**lrrc8c (Leucine-rich repeat-containing 8 VRAC subunit C), Danio rerio [E7F333]**

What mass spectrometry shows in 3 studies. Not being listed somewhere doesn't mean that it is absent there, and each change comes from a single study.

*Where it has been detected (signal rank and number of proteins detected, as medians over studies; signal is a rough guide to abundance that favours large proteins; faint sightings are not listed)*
• larval trunk; #2800 of 6800 (1 study)
• ventricle; #3500 of 5000 (1 study)

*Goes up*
• zebrafish PAC2 embryonic cell line cultured cells; day 28 (late stationary phase) vs day 4 (early exponential phase): 1.6x (n=3)
• zebrafish PAC2 embryonic cell line cultured cells; day 18 (early stationary phase) vs day 7 (mid-exponential phase): 1.6x (n=3)